usp24 Ubiquitin carboxyl-terminal hydrolase 24 in Danio rerio

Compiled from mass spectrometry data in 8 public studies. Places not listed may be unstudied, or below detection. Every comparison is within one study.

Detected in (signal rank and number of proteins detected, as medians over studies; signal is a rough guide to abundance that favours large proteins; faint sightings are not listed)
larval trunk	#1000 of 5700 (1 study)
gastrointestinal tract	#590 of 1700 (1 study)
sperm	#2000 of 4700 (1 study)
ventricle	#2500 of 5000 (1 study)
atrium	#2700 of 5300 (1 study)
embryo	#3600 of 7700 (1 study)
larva	#3200 of 6000 (1 study)
liver	#3100 of 5200 (1 study)
PAC2 cells	#4100 of 6400 (1 study)